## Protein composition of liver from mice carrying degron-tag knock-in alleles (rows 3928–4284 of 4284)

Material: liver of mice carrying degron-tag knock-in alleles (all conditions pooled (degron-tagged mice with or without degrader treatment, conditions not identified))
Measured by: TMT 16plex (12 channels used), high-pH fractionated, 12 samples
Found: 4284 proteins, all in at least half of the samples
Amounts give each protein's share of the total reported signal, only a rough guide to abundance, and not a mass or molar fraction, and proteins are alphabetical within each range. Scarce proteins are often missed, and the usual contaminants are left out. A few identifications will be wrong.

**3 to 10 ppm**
Aar2 Protein AAR2 homolog
Aars2 Alanine--tRNA ligase, mitochondrial
Abcg8 ATP-binding cassette sub-family G member 8
Adprs ADP-ribosylhydrolase ARH3
Aga N(4)-(beta-N-acetylglucosaminyl)-L-asparaginase
Alg11 GDP-Man:Man(3)GlcNAc(2)-PP-Dol alpha-1,2-mannosyltransferase
Ankzf1 tRNA endonuclease ANKZF1
Antkmt Adenine nucleotide translocase lysine N-methyltransferase
Aoc3/Aoc2 Amine oxidase [copper-containing] 3
Ap3s1 AP-3 complex subunit sigma-1
Arf2 ADP-ribosylation factor 2
Arhgef11 Rho guanine nucleotide exchange factor 11
Ascc2 Activating signal cointegrator 1 complex subunit 2
Atp7b Copper-transporting ATPase 2
Atrx Transcriptional regulator ATRX
B4galnt1 Beta-1,4 N-acetylgalactosaminyltransferase 1
Bcas3 BCAS3 microtubule associated cell migration factor
Brap BRCA1-associated protein
Bud23 18S rRNA (guanine-N(7))-methyltransferase
Cab39l Calcium-binding protein 39-like
Casc3 Protein CASC3
Ccdc6 Coiled-coil domain-containing protein 6
Ccdc91 Coiled-coil domain-containing protein 91
Cdk18/Cdk16/Cdk17 Cyclin-dependent kinase 18
Cep170 Centrosomal protein of 170 kDa
Cfp Properdin
Chka Choline kinase alpha
Chmp7 Charged multivesicular body protein 7
Ciao2b Cytosolic iron-sulfur assembly component 2B
Cmtr1 Cap-specific mRNA (nucleoside-2'-O-)-methyltransferase 1
Cog1 Conserved oligomeric Golgi complex subunit 1
Cpsf3 Cleavage and polyadenylation specificity factor subunit 3
Ctps1 CTP synthase 1
Ctrb1 Chymotrypsinogen B
Daam1 Disheveled-associated activator of morphogenesis 1
Dctn3 Dynactin subunit 3
Dhrs13 Dehydrogenase/reductase SDR family member 13
Dhx38 RNA helicase
Dis3 Exosome complex exonuclease RRP44
Dnaaf10 Dynein axonemal assembly factor 10
Dock6 Dedicator of cytokinesis protein 6
Dock7 Dedicator of cytokinesis protein 7
Dohh Deoxyhypusine hydroxylase
Dop1b Protein DOP1B
Dst Dystonin
Dus3l tRNA-dihydrouridine(47) synthase [NAD(P)(+)]-like
Elovl1 Very long chain fatty acid elongase 1
Elp1 Elongator complex protein 1
Emg1 Ribosomal RNA small subunit methyltransferase NEP1
Exoc4 Exocyst complex component 4
Exosc4 Exosome complex component RRP41
F12 Coagulation factor XII
F13b Coagulation factor XIII B chain
Fbln5 Fibulin-5
Fbn1 Fibrillin-1
Fbxl15 F-box/LRR-repeat protein 15
Fhod1 FH1/FH2 domain-containing protein 1
Fpgs Folylpolyglutamate synthase, mitochondrial
Glmp Glycosylated lysosomal membrane protein
Gnpat Dihydroxyacetone phosphate acyltransferase
Gorasp1 Golgi reassembly-stacking protein 1
Gpaa1 GPI-anchor transamidase component GPAA1
Gpc4/Gpc6 Glypican-4
Grb14 Growth factor receptor-bound protein 14
Grcc10 Protein C10
Gstp3 Glutathione S-transferase
Gucy1b1 Guanylate cyclase soluble subunit beta-1
Heatr1 HEAT repeat-containing protein 1
Homer2 Homer protein homolog 2
Hscb Iron-sulfur cluster co-chaperone protein HscB
Hspbp1 Hsp70-binding protein 1
Igkv4-70 Ig kappa chain V-VI region NQ5-78.2.6
Inpp5b Type II inositol 1,4,5-trisphosphate 5-phosphatase
Inpp5d Phosphatidylinositol 3,4,5-trisphosphate 5-phosphatase 1
Ipo4 Importin-4
Irf2bp2 Interferon regulatory factor 2-binding protein 2
Iws1 Protein IWS1 homolog
Kcmf1 E3 ubiquitin-protein ligase KCMF1
Lama4 Laminin subunit alpha-4
Lemd3 Inner nuclear membrane protein Man1
Lrrc8d Volume-regulated anion channel subunit LRRC8D
Lsm3 U6 snRNA-associated Sm-like protein LSm3
Lztfl1 Leucine zipper transcription factor-like protein 1
Maip1 m-AAA protease-interacting protein 1, mitochondrial
Map1s Microtubule-associated protein 1S
Mepce 7SK snRNA methylphosphate capping enzyme
Mfn2 Mitofusin-2
Mkln1 Muskelin
Mpdu1 Mannose-P-dolichol utilization defect 1 protein
Mrps12 Small ribosomal subunit protein uS12m
Mrps24 Small ribosomal subunit protein uS3m
Msh2 DNA mismatch repair protein Msh2
Mtnd4 NADH-ubiquinone oxidoreductase chain 4
Mtnd5 NADH-ubiquinone oxidoreductase chain 5
Mtrf1l Peptide chain release factor 1-like, mitochondrial
Myl9 Myosin regulatory light polypeptide 9
Naalad2 N-acetylated-alpha-linked acidic dipeptidase 2
Nars2 Asparaginyl-tRNA synthetase
Ncor1 Nuclear receptor corepressor 1
Ndufaf7 Protein arginine methyltransferase NDUFAF7, mitochondrial
Nectin3 Nectin-3
Nedd4l E3 ubiquitin-protein ligase NEDD4-like
Nelfb Negative elongation factor B
Nfx1 Transcriptional repressor NF-X1
Nop14 Nucleolar protein 14
Notch2 Neurogenic locus notch homolog protein 2
Nup160 Nuclear pore complex protein Nup160
Ormdl2 ORM1-like protein 2
Osgep tRNA N6-adenosine threonylcarbamoyltransferase
Otud6b Deubiquitinase OTUD6B
Otulin Ubiquitin thioesterase otulin
Pex11b Peroxisomal membrane protein 11B
Pf4 Platelet factor 4
Pfdn1 Prefoldin subunit 1
Pgap1 GPI inositol-deacylase
Phactr4 Phosphatase and actin regulator 4
Phaf1 Phagosome assembly factor 1
Phf6 PHD finger protein 6
Pi4kb Phosphatidylinositol 4-kinase beta
Pigt GPI-anchor transamidase component PIGT
Pik3ca Phosphatidylinositol 4,5-bisphosphate 3-kinase catalytic subunit alpha isoform
Plek Pleckstrin
Plin5 Perilipin-5
Plod3 Multifunctional procollagen lysine hydroxylase and glycosyltransferase LH3
Plxnb1 Plexin-B1
Ppp1r12c Protein phosphatase 1 regulatory subunit 12C
Ppp1r21 Protein phosphatase 1 regulatory subunit 21
Ppp1r37 Protein phosphatase 1 regulatory subunit 37
Ppp4r1 Serine/threonine-protein phosphatase 4 regulatory subunit 1
Pum3 Pumilio homolog 3
Q3U6N9 UPF0488 protein C8orf33 homolog
Rasa1 Ras GTPase-activating protein 1
Rbfox2/Rbfox1 RNA binding protein fox-1 homolog 2
Rbm5 RNA-binding protein 5
Relch RAB11-binding protein RELCH
Retreg3 Reticulophagy regulator 3
Rnf113a2 Ring finger protein 113A2
Rps27 Small ribosomal subunit protein eS27
Rrp1b Ribosomal RNA processing protein 1 homolog B
Rrp7a Ribosomal RNA-processing protein 7 homolog A
Rufy1 RUN and FYVE domain-containing protein 1
Saraf Store-operated calcium entry-associated regulatory factor
Sbf1 Myotubularin-related protein 5
Sh3glb2 Endophilin-B2
Sik3 Serine/threonine-protein kinase SIK3
Sin3a Paired amphipathic helix protein Sin3a
Slc2a9 Solute carrier family 2, facilitated glucose transporter member 9
Slc30a9 Proton-coupled zinc antiporter SLC30A9, mitochondrial
Slc4a1ap Solute carrier family 4 (anion exchanger), member 1, adaptor protein
Stim2 Stromal interaction molecule 2
Tbc1d24 TBC1 domain family member 24
Tcf25 Ribosome quality control complex subunit TCF25
Tcof1 Treacle protein
Thoc5 THO complex subunit 5 homolog
Tmem14c Transmembrane protein 14C
Tmem62 Transmembrane protein 62
Tnc Tenascin
Tomm20 Mitochondrial import receptor subunit TOM20 homolog
Trappc4 Trafficking protein particle complex subunit 4
Trmt61a tRNA (adenine(58)-N(1))-methyltransferase catalytic subunit TRMT61A
Ubp1 Upstream-binding protein 1
Upp2 Uridine phosphorylase 2
Utp18 U3 small nucleolar RNA-associated protein 18 homolog
Virma Protein virilizer homolog
Vps51 Vacuolar protein sorting-associated protein 51 homolog
Wac WW domain-containing adapter protein with coiled-coil
Washc1 WASH complex subunit 1
Wdr81 WD repeat-containing protein 81
Xpo4 Exportin-4
Zbtb7b Zinc finger and BTB domain-containing protein 7B
Zc3hc1 Zinc finger C3HC-type protein 1
Zfp36l1 mRNA decay activator protein ZFP36L1
Zfpm1 Zinc finger protein ZFPM1
Znf330 Zinc finger protein 330
Znf598 E3 ubiquitin-protein ligase ZNF598

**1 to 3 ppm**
Abtb2 Ankyrin repeat and BTB/POZ domain-containing protein 2
Acap2/Acap1 Arf-GAP with coiled-coil, ANK repeat and PH domain-containing protein 2
Akap12 A-kinase anchor protein 12
Akt2 RAC-beta serine/threonine-protein kinase
Alg1 Chitobiosyldiphosphodolichol beta-mannosyltransferase
Als2cl ALS2 C-terminal-like protein
Anapc7 Anaphase-promoting complex subunit 7
Ap1s1 AP-1 complex subunit sigma-1A
Aplp2 Amyloid beta precursor like protein 2
Arap1 Arf-GAP with Rho-GAP domain, ANK repeat and PH domain-containing protein 1
Arhgef10l Rho guanine nucleotide exchange factor 10-like protein
Arl6ip5 PRA1 family protein 3
Armh3 Armadillo-like helical domain-containing protein 3
Atxn3 Ataxin-3
Bcar1 Breast cancer anti-estrogen resistance protein 1
Bloc1s2 Biogenesis of lysosome-related organelles complex 1 subunit 2
Bmp2k BMP-2-inducible protein kinase
Cebpb CCAAT/enhancer-binding protein beta
Cemip2 Cell surface hyaluronidase
Cfap418 Cilia- and flagella-associated protein 418
Chd2 Chromodomain-helicase-DNA-binding protein 2
Chkb Choline/ethanolamine kinase
Cpsf1 Cleavage and polyadenylation specificity factor subunit 1
Crebbp/Ep300 Histone lysine acetyltransferase CREBBP
Ctu2 Cytoplasmic tRNA 2-thiolation protein 2
Cyp2a22 Cytochrome P450
Cyp2a4 Cytochrome P450 2A4
Cyp2u1 Cytochrome P450 2U1
Dbn1 Drebrin
Dcaf7 DDB1- and CUL4-associated factor 7
Ddx28 Probable ATP-dependent RNA helicase DDX28
Ddx54 ATP-dependent RNA helicase DDX54
Dgat1 Diacylglycerol O-acyltransferase 1
Dis3l DIS3-like exonuclease 1
Dis3l2 DIS3-like exonuclease 2
Dnaaf5 Dynein axonemal assembly factor 5
Dnph1 5-hydroxymethyl-dUMP N-hydrolase
Dpf2 Zinc finger protein ubi-d4
Eef1akmt4/Eef1akmt4-Ece2 EEF1A lysine methyltransferase 4
Eipr1 EARP and GARP complex-interacting protein 1
Ephb4 Ephrin type-B receptor 4
Erbb3 Receptor tyrosine-protein kinase erbB-3
Erbin Erbin
Etv6 Transcription factor ETV6
Evl Ena/VASP-like protein
Exosc10 Exosome complex component 10
Faim Fas apoptotic inhibitory molecule 1
Fam241b Protein FAM241B
Fas Tumor necrosis factor receptor superfamily member 6
Fbxw11/Btrc F-box/WD repeat-containing protein 11
Frmd4b FERM domain-containing protein 4B
Fxr2 RNA-binding protein FXR2
Galnt4 Polypeptide N-acetylgalactosaminyltransferase 4
Gbp7 Guanylate-binding protein 7
Gimap8 GTPase IMAP family member 8
Gnaq Guanine nucleotide-binding protein G(q) subunit alpha
Gtf2e1 General transcription factor IIE subunit 1
Gtf2e2 General transcription factor IIE subunit 2
Guf1 Translation factor Guf1, mitochondrial
Hamp/Hamp2 Hepcidin
Hdac6 Protein deacetylase HDAC6
Hgfac Hepatocyte growth factor activator serine protease
Ifi44l Interferon-induced protein 44-like
Igfals Insulin-like growth factor-binding protein complex acid labile subunit
Igkv3-10 Ig kappa chain V-III region PC 7940
Il16 Pro-interleukin-16
IntS13 Integrator complex subunit 13
Iqsec1 IQ motif and SEC7 domain-containing protein 1
Itfg2 KICSTOR complex protein ITFG2
Itgal Integrin alpha-L
Jak1 Tyrosine-protein kinase JAK1
Kif1b Kinesin-like protein KIF1B
Kri1 Protein KRI1 homolog
Lama5 Laminin subunit alpha-5
Leo1 RNA polymerase-associated protein LEO1
Lsg1 Large subunit GTPase 1 homolog
Man1a2 Mannosyl-oligosaccharide 1,2-alpha-mannosidase IB
Mcl1 Induced myeloid leukemia cell differentiation protein Mcl-1 homolog
Mcmbp Mini-chromosome maintenance complex-binding protein
Meak7 MTOR-associated protein MEAK7
Mettl1 tRNA (guanine-N(7)-)-methyltransferase
Mettl13 eEF1A lysine and N-terminal methyltransferase
Mettl16 RNA N(6)-adenosine-methyltransferase METTL16
Mgat2 Alpha-1,6-mannosyl-glycoprotein 2-beta-N-acetylglucosaminyltransferase
Mnat1 CDK-activating kinase assembly factor MAT1
Mrps14 Small ribosomal subunit protein uS14m
Ndufb2 NADH dehydrogenase [ubiquinone] 1 beta subcomplex subunit 2, mitochondrial
Nectin1 Nectin-1
Nrbf2 Nuclear receptor-binding factor 2
Nucb2 Nucleobindin-2
Nvl Nuclear valosin-containing protein-like
Ormdl3 ORM1-like protein 3
Pank4 4'-phosphopantetheine phosphatase
Paqr9 Membrane progesterone receptor epsilon
Pawr PRKC apoptosis WT1 regulator protein
Pcnt Pericentrin
Pdcd11 Protein RRP5 homolog
Pds5a Sister chromatid cohesion protein PDS5 homolog A
Phf3 PHD finger protein 3
Pigk GPI-anchor transamidase
Plcb3 1-phosphatidylinositol 4,5-bisphosphate phosphodiesterase beta-3
Pofut2 GDP-fucose protein O-fucosyltransferase 2
Ppil3 Peptidyl-prolyl cis-trans isomerase-like 3
Ppm1l Protein phosphatase 1L
Ppme1 Protein phosphatase methylesterase 1
Ppp3ca Protein phosphatase 3 catalytic subunit alpha
Pqbp1 Polyglutamine-binding protein 1
Psd3 PH and SEC7 domain-containing protein 3
Ptprc Receptor-type tyrosine-protein phosphatase C
Pus1 Pseudouridylate synthase 1 homolog
Rab4a Ras-related protein Rab-4A
Raver1 Ribonucleoprotein PTB-binding 1
Riox1 Ribosomal oxygenase 1
RtcA RNA 3'-terminal phosphate cyclase
Sec16b Protein transport protein Sec16B
Sigirr Single Ig IL-1-related receptor
Slc1a2 Excitatory amino acid transporter 2
Smarca4 SWI/SNF-related matrix-associated actin-dependent regulator of chromatin subfamily A member 4
Smarce1 SWI/SNF-related matrix-associated actin-dependent regulator of chromatin subfamily E member 1
Smpd1 Sphingomyelin phosphodiesterase
Snx18 Sorting nexin-18
Stat5a Signal transducer and activator of transcription 5A
Stx6 Syntaxin-6
Swap70 Switch-associated protein 70
Taok1 Serine/threonine-protein kinase TAO1
Tbc1d10a TBC1 domain family member 10A
Tdrd3 Tudor domain-containing protein 3
Thoc6 THO complex subunit 6 homolog
Tmem53 Transmembrane protein 53
Trim65 E3 ubiquitin-protein ligase TRIM65
Ubap1 Ubiquitin-associated protein 1
Ubqln4 Ubiquilin-4
Usp30 Ubiquitin carboxyl-terminal hydrolase 30
Usp8 Ubiquitin carboxyl-terminal hydrolase 8
Utp20 Small subunit processome component 20 homolog
Uxs1 UDP-glucuronic acid decarboxylase 1
Vcf1 VCP nuclear cofactor family member 1
Vrk3 Serine/threonine-protein kinase VRK3
Wdr77 Methylosome protein WDR77
Xpo5 Exportin-5
Ylpm1 YLP motif-containing protein 1
Zfyve21 Zinc finger FYVE domain-containing protein 21
Znf22 Zinc finger protein 22
Znf24 Zinc finger protein 24

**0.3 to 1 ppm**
Abi3 ABI gene family member 3
Armc8 Armadillo repeat-containing protein 8
Asap1 Arf-GAP with SH3 domain, ANK repeat and PH domain-containing protein 1
Carnmt1 Carnosine N-methyltransferase
Cdkal1 Threonylcarbamoyladenosine tRNA methylthiotransferase
Clasp2 CLIP-associating protein 2
Cmc1 COX assembly mitochondrial protein homolog
Cog2 Conserved oligomeric Golgi complex subunit 2
Cpsf2 Cleavage and polyadenylation specificity factor subunit 2
Dbr1 Lariat debranching enzyme
Ddx60 DExD/H box helicase 60
Exosc3 Exosome complex component RRP40
Gigyf1 GRB10-interacting GYF protein 1
Hk1 Hexokinase-1
Irs1 Insulin receptor substrate 1
Notch1 Neurogenic locus notch homolog protein 1
Ppp4r3a Serine/threonine-protein phosphatase 4 regulatory subunit 3A
Ptk2b Protein-tyrosine kinase 2-beta
Ptpra/Ptpre Receptor-type tyrosine-protein phosphatase alpha
Q9CYI0 Protein Njmu-R1
Rchy1 RING finger and CHY zinc finger domain-containing protein 1
Rgl3 Ral guanine nucleotide dissociation stimulator-like 3
Ring1 E3 ubiquitin-protein ligase RING1
Sipa1 Signal-induced proliferation-associated protein 1
Snx15 Sorting nexin-15
Tbc1d8b TBC1 domain family member 8B
Tpd52l1 Tumor protein D53
Ttc19 Tetratricopeptide repeat protein 19, mitochondrial
Ubl4a Ubiquitin-like protein 4A
Urgcp Up-regulator of cell proliferation
Vps37b Vacuolar protein sorting-associated protein 37B

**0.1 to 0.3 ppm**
Arid1a AT-rich interactive domain-containing protein 1A
Eif2ak3 Eukaryotic translation initiation factor 2-alpha kinase 3
Ino80 Chromatin-remodeling ATPase INO80
Palmd Palmdelphin
Rpf1 Ribosome production factor 1

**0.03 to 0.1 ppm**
Rtp4 Receptor-transporting protein 4
Tanc1 Protein TANC1